== PF3D7_0619500 – Acyl-CoA synthetase in Plasmodium falciparum ==

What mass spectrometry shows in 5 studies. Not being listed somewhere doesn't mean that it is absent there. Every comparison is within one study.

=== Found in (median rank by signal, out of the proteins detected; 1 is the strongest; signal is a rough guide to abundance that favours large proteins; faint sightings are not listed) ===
- asexual blood stage (Plasmodium falciparum with Homo sapiens) — no. 480 of 5900 (1 study)
- cultured cells — no. 1100 of 3800 (2 studies, 920 to 1200)
- stage V gametocytes — no. 830 of 2300 (1 study)
- cultured cells (Plasmodium falciparum with Homo sapiens) — no. 1100 of 2600 (1 study)
- gametocytes — no. 1900 of 4300 (1 study)